Title: Danio rerio Cullin-9 (cul9)

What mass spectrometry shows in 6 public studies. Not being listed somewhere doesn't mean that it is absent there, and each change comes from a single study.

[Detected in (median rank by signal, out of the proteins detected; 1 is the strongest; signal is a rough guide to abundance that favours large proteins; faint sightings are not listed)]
  sperm: rank 84 of 4700 (1 study)
  testis: rank 460 of 1100 (1 study)
  gastrointestinal tract: rank 690 of 1700 (1 study)
  embryo: rank 1500 of 7700 (1 study)
  liver: rank 1400 of 5200 (1 study)
  atrium: rank 2200 of 5300 (1 study)
  ventricle: rank 2200 of 5000 (1 study)